**PF3D7_0505800 – Small ubiquitin-related modifier, Plasmodium falciparum**

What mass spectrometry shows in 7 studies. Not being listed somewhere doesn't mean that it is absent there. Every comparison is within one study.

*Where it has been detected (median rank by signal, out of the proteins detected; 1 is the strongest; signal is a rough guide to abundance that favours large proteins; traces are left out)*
• asexual blood stage (Plasmodium falciparum with Homo sapiens) — rank 140 of 5900 (1 study)
• stage V gametocytes — rank 110 of 2300 (1 study)
• gametocytes — rank 400 of 4300 (1 study)
• cultured cells (Plasmodium falciparum with Homo sapiens) — rank 480 of 2500 (1 study)
• cultured cells — rank 650 of 3800 (2 studies, 390 to 920)

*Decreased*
• DPL deletion vs wild type, day 12 [Plasmodium falciparum IGP2 gametocytes in cultured human red blood cells]: 2.1-fold (n=4)

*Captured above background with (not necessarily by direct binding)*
• PF3D7_0306100-GFP pull-down vs control beads [GFP-trap pull-downs from nuclear extract of mixed-stage asexual Plasmodium falciparum 3D7 parasites]: 6.3-fold (n=4)
• rapalog-induced miniTurbo recruitment to PfVAP vs no rapalog [streptavidin pull-downs from Plasmodium falciparum 3D7 blood-stage parasites expressing 2xFKBP-PfVAP and FRB-miniTurbo]: 2.3-fold (n=3)